Scnn1a Epithelial sodium channel subunit alpha, Mus musculus

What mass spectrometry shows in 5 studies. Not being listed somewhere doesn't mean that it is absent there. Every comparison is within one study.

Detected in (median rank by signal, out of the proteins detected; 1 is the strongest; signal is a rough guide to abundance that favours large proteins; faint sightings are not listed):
colon epithelium (Mus musculus with Citrobacter rodentium)  no. 4300 of 6300 (1 study)
lung  no. 5500 of 9400 (2 studies, 4900 to 6100)

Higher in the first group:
CRM12 C. rodentium-attached cells (6 dpi) vs uninfected [EpCAM+ colonic epithelial cells sorted from distal colon of C57BL/6 mice]: 1.3-fold (n=3)
C. rodentium-attached vs non-attached cells, wild-type infection at 6 dpi [EpCAM+ colonic epithelial cells sorted from distal colon of C57BL/6 mice]: 1.6-fold (n=3)
C. rodentium-attached vs non-attached cells, CRM12 infection at 6 dpi [EpCAM+ colonic epithelial cells sorted from distal colon of C57BL/6 mice]: 1.4-fold (n=3)
Foxn1 overexpression vs GFP control, both in hypoxia [cultured mouse keratinocytes co-cultured with dermal fibroblasts]: 7.5-fold